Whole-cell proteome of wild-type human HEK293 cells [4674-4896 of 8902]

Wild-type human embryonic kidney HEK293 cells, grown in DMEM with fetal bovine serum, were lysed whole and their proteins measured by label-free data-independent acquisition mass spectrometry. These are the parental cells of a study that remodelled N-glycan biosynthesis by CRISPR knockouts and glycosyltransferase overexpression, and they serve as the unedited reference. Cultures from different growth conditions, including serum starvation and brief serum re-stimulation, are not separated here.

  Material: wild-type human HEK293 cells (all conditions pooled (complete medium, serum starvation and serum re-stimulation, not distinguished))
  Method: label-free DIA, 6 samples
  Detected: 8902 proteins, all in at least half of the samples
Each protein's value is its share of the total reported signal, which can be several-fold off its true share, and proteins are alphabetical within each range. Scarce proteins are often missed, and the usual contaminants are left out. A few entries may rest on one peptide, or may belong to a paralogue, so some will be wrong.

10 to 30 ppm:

| gene | protein name |
| --- | --- |
| ABRAXAS2 | BRISC complex subunit Abraxas 2 |
| ACBD7 | Acyl-CoA-binding domain-containing protein 7 |
| ADO | 2-aminoethanethiol dioxygenase |
| ALDH1A3 | Retinaldehyde dehydrogenase 3 |
| ANKRD18B | Ankyrin repeat domain-containing protein 18B |
| AP1S1 | AP-1 complex subunit sigma-1A |
| APPL2 | DCC-interacting protein 13-beta |
| ARID3A | AT-rich interactive domain-containing protein 3A |
| ARL6 | ADP-ribosylation factor-like protein 6 |
| ATG5 | Autophagy protein 5 |
| AURKAIP1 | Small ribosomal subunit protein mS38 |
| BAK1 | Bcl-2 homologous antagonist/killer |
| BBX | HMG box transcription factor BBX |
| BRCA2 | Breast cancer type 2 susceptibility protein |
| BRD7 | Bromodomain-containing protein 7 |
| C11orf54 | Ester hydrolase C11orf54 |
| C17orf75 | Protein Njmu-R1 |
| C1orf52 | UPF0690 protein C1orf52 |
| CABIN1 | Calcineurin-binding protein cabin-1 |
| CAMK2G | Calcium/calmodulin-dependent protein kinase type II subunit gamma |
| CBX6 | Chromobox protein homolog 6 |
| CC2D1B | Coiled-coil and C2 domain-containing protein 1B |
| CCDC51 | Mitochondrial potassium channel |
| CCDC77 | Coiled-coil domain-containing protein 77 |
| CCDC8 | Coiled-coil domain-containing protein 8 |
| CCNB2 | G2/mitotic-specific cyclin-B2 |
| CCNL2 | Cyclin-L2 |
| CDC45 | Cell division control protein 45 homolog |
| CENPH | Centromere protein H |
| CENPO | Centromere protein O |
| CENPX | Centromere protein X |
| CEP120 | Centrosomal protein of 120 kDa |
| CIAO2A | Cytosolic iron-sulfur assembly component 2A |
| CKS1B | Cyclin-dependent kinases regulatory subunit 1 |
| CLGN | Calmegin |
| CNOT6 | CCR4-NOT transcription complex subunit 6 |
| CORO2A | Coronin-2A |
| CP | Ceruloplasmin |
| CRABP2 | Cellular retinoic acid-binding protein 2 |
| CST3 | Cystatin-C |
| CYFIP2 | Cytoplasmic FMR1-interacting protein 2 |
| DBT | Lipoamide acyltransferase component of branched-chain alpha-keto acid dehydrogenase complex, mitochondrial |
| DNAAF10 | Dynein axonemal assembly factor 10 |
| DOCK6 | Dedicator of cytokinesis protein 6 |
| DOHH | Deoxyhypusine hydroxylase |
| DPH2 | 2-(3-amino-3-carboxypropyl)histidine synthase subunit 2 |
| DPY19L1 | Protein C-mannosyl-transferase DPY19L1 |
| DUSP12 | Dual specificity protein phosphatase 12 |
| EDIL3 | EGF-like repeat and discoidin I-like domain-containing protein 3 |
| EHBP1 | EH domain-binding protein 1 |
| EIF4E2 | Eukaryotic translation initiation factor 4E type 2 |
| EPHA4 | Ephrin type-A receptor 4 |
| EPHB2 | Ephrin type-B receptor 2 |
| EVPL | Envoplakin |
| FADS2 | Acyl-CoA 6-desaturase |
| FAM169A | Soluble lamin-associated protein of 75 kDa |
| FCHSD1 | F-BAR and double SH3 domains protein 1 |
| FHIP2A | FHF complex subunit HOOK interacting protein 2A |
| FKBP15 | FK506-binding protein 15 |
| FREM2 | FRAS1-related extracellular matrix protein 2 |
| FRMD4B | FERM domain-containing protein 4B |
| FZD6 | Frizzled-6 |
| GGCX | Vitamin K-dependent gamma-carboxylase |
| GGT7 | Glutathione hydrolase 7 |
| GLMN | Glomulin |
| GNPNAT1 | Glucosamine 6-phosphate N-acetyltransferase |
| GOLGA4 | Golgin subfamily A member 4 |
| GPAT4 | Glycerol-3-phosphate acyltransferase 4 |
| GPX8 | Probable glutathione peroxidase 8 |
| GRK6 | G protein-coupled receptor kinase 6 |
| HDHD2 | Haloacid dehalogenase-like hydrolase domain-containing protein 2 |
| HGFAC | Hepatocyte growth factor activator serine protease |
| HIC2 | Hypermethylated in cancer 2 protein |
| HIPK1/HIPK2 | Homeodomain-interacting protein kinase 1 |
| HMGN3 | High mobility group nucleosome-binding domain-containing protein 3 |
| ICE2 | Little elongation complex subunit 2 |
| IGSF8 | Immunoglobulin superfamily member 8 |
| ING2 | Inhibitor of growth protein 2 |
| KDM1B | Lysine-specific histone demethylase 2 |
| KNL1 | Outer kinetochore KNL1 complex subunit KNL1 |
| L3MBTL2 | Lethal(3)malignant brain tumor-like protein 2 |
| LATS1 | Serine/threonine-protein kinase LATS1 |
| LEF1 | Lymphoid enhancer-binding factor 1 |
| LPIN1 | Phosphatidate phosphatase LPIN1 |
| LRRC41 | Leucine-rich repeat-containing protein 41 |
| LRRC8C | Volume-regulated anion channel subunit LRRC8C |
| LRRFIP2 | Leucine-rich repeat flightless-interacting protein 2 |
| MAP2K3 | Dual specificity mitogen-activated protein kinase kinase 3 |
| MBLAC2 | Acyl-coenzyme A thioesterase MBLAC2 |
| MBNL3 | Muscleblind-like protein 3 |
| MED27 | Mediator of RNA polymerase II transcription subunit 27 |
| MFF | Mitochondrial fission factor |
| MIER1 | Mesoderm induction early response protein 1 |
| MIGA1 | Mitoguardin 1 |
| MOB2 | MOB kinase activator 2 |
| MRM3 | rRNA methyltransferase 3, mitochondrial |
| MRPL57 | Large ribosomal subunit protein mL63 |
| MTMR1 | Phosphatidylinositol-3-phosphate phosphatase MTMR1 |
| MTR | Methionine synthase |
| MTRES1 | Mitochondrial transcription rescue factor 1 |
| NAA35 | N-alpha-acetyltransferase 35, NatC auxiliary subunit |
| NADK | NAD kinase |
| NDFIP1 | NEDD4 family-interacting protein 1 |
| NDUFAF1 | Complex I intermediate-associated protein 30, mitochondrial |
| NEPRO | Nucleolus and neural progenitor protein |
| NFAT5 | Nuclear factor of activated T-cells 5 |
| NFXL1 | NF-X1-type zinc finger protein NFXL1 |
| NIBAN2 | Protein Niban 2 |
| NKX2-5 | Homeobox protein Nkx-2.5 |
| NOTCH3 | Neurogenic locus notch homolog protein 3 |
| NPIPB2 | Nuclear pore complex-interacting protein family member B2 |
| NSUN6 | tRNA (cytosine(72)-C(5))-methyltransferase NSUN6 |
| NUDT3 | Diphosphoinositol polyphosphate phosphohydrolase 1 |
| NUFIP1 | FMR1-interacting protein NUFIP1 |
| P3H3 | Prolyl 3-hydroxylase 3 |
| PCID2 | PCI domain-containing protein 2 |
| PDK1 | [Pyruvate dehydrogenase (acetyl-transferring)] kinase isozyme 1, mitochondrial |
| PDK3 | [Pyruvate dehydrogenase (acetyl-transferring)] kinase isozyme 3, mitochondrial |
| PECR | Peroxisomal trans-2-enoyl-CoA reductase |
| PGK2 | Phosphoglycerate kinase 2 |
| PHKG2 | Phosphorylase b kinase gamma catalytic chain, liver/testis isoform |
| PI4KB | Phosphatidylinositol 4-kinase beta |
| PIAS2 | E3 SUMO-protein ligase PIAS2 |
| PIGG | GPI ethanolamine phosphate transferase 2, catalytic subunit |
| PIKFYVE | 1-phosphatidylinositol 3-phosphate 5-kinase |
| PLCG2 | 1-phosphatidylinositol 4,5-bisphosphate phosphodiesterase gamma-2 |
| PLCH1 | 1-phosphatidylinositol 4,5-bisphosphate phosphodiesterase eta-1 |
| PLEKHB2 | Pleckstrin homology domain-containing family B member 2 |
| PPP1R35 | Protein phosphatase 1 regulatory subunit 35 |
| PRKAR2B | cAMP-dependent protein kinase type II-beta regulatory subunit |
| PRKCI | Protein kinase C iota type |
| PRR3 | Proline-rich protein 3 |
| PSME3IP1 | PSME3-interacting protein |
| PTPRK | Receptor-type tyrosine-protein phosphatase kappa |
| PYM1 | Partner of Y14 and mago |
| Q6ZSR9 | Uncharacterized protein FLJ45252 |
| RAB27A | Ras-related protein Rab-27A |
| RAB33B | Ras-related protein Rab-33B |
| RABAC1 | Prenylated Rab acceptor protein 1 |
| RB1CC1 | RB1-inducible coiled-coil protein 1 |
| RCOR2 | REST corepressor 2 |
| RHOF | Rho-related GTP-binding protein RhoF |
| RMND1 | Required for meiotic nuclear division protein 1 homolog |
| RNF181 | E3 ubiquitin-protein ligase RNF181 |
| RXRB | Retinoic acid receptor RXR-beta |
| SCAPER | S phase cyclin A-associated protein in the endoplasmic reticulum |
| SCD | Stearoyl-CoA desaturase |
| SCYL2 | SCY1-like protein 2 |
| SELENOK | Selenoprotein K |
| SEPTIN3 | Neuronal-specific septin-3 |
| SETDB1 | Histone-lysine N-methyltransferase SETDB1 |
| SGTB | Small glutamine-rich tetratricopeptide repeat-containing protein beta |
| SHPRH | E3 ubiquitin-protein ligase SHPRH |
| SLC12A9 | Solute carrier family 12 member 9 |
| SLC1A3 | Excitatory amino acid transporter 1 |
| SLC25A15 | Mitochondrial ornithine transporter 1 |
| SLC25A17 | Peroxisomal membrane protein PMP34 |
| SLC25A19 | Mitochondrial thiamine pyrophosphate carrier |
| SLC26A11 | Sodium-independent sulfate anion transporter |
| SLC30A9 | Proton-coupled zinc antiporter SLC30A9, mitochondrial |
| SLC33A1 | Acetyl-coenzyme A transporter 1 |
| SLC35E1 | Solute carrier family 35 member E1 |
| SLC4A7 | Sodium bicarbonate cotransporter 3 |
| SLC7A11 | Cystine/glutamate transporter |
| SMARCAD1 | SWI/SNF-related matrix-associated actin-dependent regulator of chromatin subfamily A containing DEAD/H box 1 |
| SMIM20 | Small integral membrane protein 20 |
| SNX15 | Sorting nexin-15 |
| SPATS2 | Spermatogenesis-associated serine-rich protein 2 |
| SPPL2A | Signal peptide peptidase-like 2A |
| SPPL2B | Signal peptide peptidase-like 2B |
| STK11IP | Serine/threonine-protein kinase 11-interacting protein |
| STXBP4 | Syntaxin-binding protein 4 |
| SUSD5 | Sushi domain-containing protein 5 |
| SVIL | Supervillin |
| SVIP | Small VCP/p97-interacting protein |
| SYNM | Synemin |
| SYT11 | Synaptotagmin-11 |
| TACC3 | Transforming acidic coiled-coil-containing protein 3 |
| TAF10 | Transcription initiation factor TFIID subunit 10 |
| TAOK3 | Serine/threonine-protein kinase TAO3 |
| TBC1D24 | TBC1 domain family member 24 |
| TEAD4 | Transcriptional enhancer factor TEF-3 |
| TEFM | Transcription elongation factor, mitochondrial |
| TFE3 | Transcription factor E3 |
| TGFB1 | Transforming growth factor beta-1 proprotein |
| TIMM22 | Mitochondrial import inner membrane translocase subunit Tim22 |
| TIMM29 | Mitochondrial import inner membrane translocase subunit Tim29 |
| TMED1 | Transmembrane emp24 domain-containing protein 1 |
| TMEM192 | Transmembrane protein 192 |
| TMEM201 | Transmembrane protein 201 |
| TMEM45A | Transmembrane protein 45A |
| TMUB1 | Transmembrane and ubiquitin-like domain-containing protein 1 |
| TRIP6 | Thyroid receptor-interacting protein 6 |
| TRMT61A | tRNA (adenine(58)-N(1))-methyltransferase catalytic subunit TRMT61A |
| TSEN34 | tRNA-splicing endonuclease subunit Sen34 |
| TSEN54 | tRNA-splicing endonuclease subunit Sen54 |
| TSPYL1 | Testis-specific Y-encoded-like protein 1 |
| TTI2 | TELO2-interacting protein 2 |
| UBE4B | Ubiquitin conjugation factor E4 B |
| UBXN4 | UBX domain-containing protein 4 |
| UNC119B | Protein unc-119 homolog B |
| UNC5B | Netrin receptor UNC5B |
| UNC5C | Netrin receptor UNC5C |
| UQCC6 | Ubiquinol-cytochrome c reductase complex assembly factor 6 |
| USP19 | Ubiquitin carboxyl-terminal hydrolase 19 |
| VEZT | Vezatin |
| VIPAS39 | Spermatogenesis-defective protein 39 homolog |
| VPS13C | Intermembrane lipid transfer protein VPS13C |
| VPS13D | Intermembrane lipid transfer protein VPS13D |
| VPS36 | Vacuolar protein-sorting-associated protein 36 |
| WASHC4 | WASH complex subunit 4 |
| WDCP | WD repeat and coiled-coil-containing protein |
| WDFY1 | WD repeat and FYVE domain-containing protein 1 |
| WDR37 | WD repeat-containing protein 37 |
| WIPF2 | WAS/WASL-interacting protein family member 2 |
| WNK3 | Serine/threonine-protein kinase WNK3 |
| XRCC4 | DNA repair protein XRCC4 |
| XXYLT1 | Xyloside xylosyltransferase 1 |
| ZBED4 | Zinc finger BED domain-containing protein 4 |
| ZC3H7A | Zinc finger CCCH domain-containing protein 7A |
| ZMYM1 | Zinc finger MYM-type protein 1 |
| ZNF609 | Zinc finger protein 609 |
| ZSWIM8 | Zinc finger SWIM domain-containing protein 8 |